## Sus scrofa TMX1 (Thioredoxin-related transmembrane protein 1)

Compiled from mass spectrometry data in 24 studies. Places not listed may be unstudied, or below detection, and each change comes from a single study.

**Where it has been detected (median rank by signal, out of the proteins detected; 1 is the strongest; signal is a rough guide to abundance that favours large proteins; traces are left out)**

pancreatic ductal organoids	no. 610 of 8300 (1 study)
pituitary gland	no. 550 of 6400 (1 study)
granulosa cells	no. 620 of 3700 (2 studies, 410 to 830)
oocytes	no. 500 of 1700 (1 study)
pancreas	no. 1000 of 6500 (2 studies, 840 to 1200)
lung	no. 1100 of 6100 (1 study)
anterior pituitary cells	no. 1100 of 6400 (1 study)
longissimus dorsi muscle	no. 1100 of 5100 (1 study)
duodenum	no. 910 of 3500 (1 study)
lung	no. 1100 of 4600 (1 study)
liver	no. 1200 of 3700 (2 studies, 1000 to 1300)
breast	no. 880 of 2200 (1 study)
ileum	no. 1100 of 3300 (1 study)
distal colon	no. 1100 of 3200 (1 study)
airway leukocytes	no. 1000 of 2400 (1 study)
endometrium	no. 1500 of 5100 (1 study)
heart left ventricle	no. 1300 of 3500 (1 study)
IPEC-J2 cells (Sus scrofa with Salmonella enterica)	no. 1000 of 2100 (1 study)
peripheral blood mononuclear cells	no. 1400 of 2800 (1 study)
kidney	no. 1500 of 3300 (1 study)
stomach fundus	no. 1300 of 2400 (1 study)
proximal colon	no. 1600 of 3500 (1 study)
jejunum	no. 1700 of 3500 (1 study)
cecum	no. 1700 of 3500 (1 study)
stomach pylorus	no. 1600 of 3000 (1 study)
lung upper lobe	no. 1700 of 2900 (1 study)
skeletal muscle	no. 1800 of 3000 (1 study)
lung lower lobe	no. 1900 of 3200 (1 study)
caudate nucleus	no. 2700 of 5100 (1 study)
cerebral cortex	no. 2700 of 4600 (1 study)

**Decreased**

6 months vs 0 months old, large-body Lijiang pigs [longissimus dorsi muscle of large-body Lijiang pigs]: 1.8× (n=3)
6 months vs 0 months old, small-body Lijiang pigs [longissimus dorsi muscle of small-body Lijiang pigs]: 1.7× (n=3)